Title: Danio rerio uchl3 – Ubiquitin carboxyl-terminal hydrolase

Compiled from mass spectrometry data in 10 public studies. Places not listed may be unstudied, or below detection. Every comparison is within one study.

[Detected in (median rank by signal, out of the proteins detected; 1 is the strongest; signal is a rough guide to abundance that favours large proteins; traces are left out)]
sperm [rank 190 of 4700 (1 study)]
endothelial cells [rank 410 of 2000 (1 study)]
testis [rank 390 of 1100 (1 study)]
atrium [rank 1200 of 5300 (1 study)]
liver [rank 1200 of 5200 (1 study)]
ventricle [rank 1200 of 5000 (1 study)]
telencephalon [rank 450 of 700 (1 study)]
larval trunk [rank 1300 of 5700 (1 study)]
eye [rank 930 of 2700 (1 study)]
PAC2 cells [rank 1700 of 6400 (1 study)]

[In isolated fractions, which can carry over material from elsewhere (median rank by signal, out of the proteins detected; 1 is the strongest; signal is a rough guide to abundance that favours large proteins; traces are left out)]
lens, cortex [rank 270 of 1600 (1 study)]
lens, nucleus [rank 400 of 1500 (1 study)]